Title: sdc1 (Set1 complex component sdc1) in Schizosaccharomyces pombe

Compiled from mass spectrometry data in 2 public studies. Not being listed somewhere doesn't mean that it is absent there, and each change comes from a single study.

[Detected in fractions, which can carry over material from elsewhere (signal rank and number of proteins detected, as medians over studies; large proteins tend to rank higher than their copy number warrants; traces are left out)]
cultured cells, culture medium [rank 360 of 2800 (1 study)]

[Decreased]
thiamine (5 h, slp1 repression) vs 0 h, in fission yeast p41-nmt1:slp1 cells grown in EMM: 1.7-fold (n=4)
thiamine (6 h, slp1 repression) vs 0 h, in fission yeast p41-nmt1:slp1 cells grown in EMM: 2.1-fold (n=4)
phosphate starvation for 12 h vs phosphate-replete medium, in culture medium of Schizosaccharomyces pombe cells grown in defined synthetic medium for 12 h: 1.9-fold (n=3)